# Oryza sativa OJ1567_G09.119 – 60S ribosomal protein

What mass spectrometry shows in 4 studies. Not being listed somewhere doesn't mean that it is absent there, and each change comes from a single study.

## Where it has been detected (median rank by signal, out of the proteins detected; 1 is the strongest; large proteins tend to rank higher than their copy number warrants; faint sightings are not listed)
* seed — no. 540 of 6000 (1 study)
* leaf — no. 1600 of 7700 (2 studies, 1400 to 1800)
* cultured cells — no. 1100 of 1900 (1 study)
* seedling — no. 1800 of 4200 (1 study)

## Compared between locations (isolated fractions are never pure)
* Oryza sativa; seed vs leaf: 3.8x higher (n=3)